Title: BT_4368, TPR_REGION domain-containing protein, Bacteroides thetaiotaomicron

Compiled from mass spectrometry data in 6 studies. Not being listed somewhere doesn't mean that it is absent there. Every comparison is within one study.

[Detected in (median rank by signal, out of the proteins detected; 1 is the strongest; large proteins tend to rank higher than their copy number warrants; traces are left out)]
* cultured cells (Bacteroides thetaiotaomicron with Agathobacter rectalis) — no. 100 of 2000 (1 study)
* cultured cells — no. 130 of 1900 (4 studies, 100 to 140)

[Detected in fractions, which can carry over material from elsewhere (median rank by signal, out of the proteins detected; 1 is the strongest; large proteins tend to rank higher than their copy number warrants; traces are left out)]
* cultured cells, outer membrane vesicles — no. 170 of 760 (1 study)

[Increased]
* bamH deletion vs wild type — total membrane fraction of Bacteroides thetaiotaomicron VPI-5482 cultured anaerobically in rich medium — 1.7× (n=3)
* glucose-6-phosphate dehydrogenase (BT1221) deletion vs wild type — outer membrane vesicles from cultures of Bacteroides thetaiotaomicron VPI-5482 — 1.8× (n=5)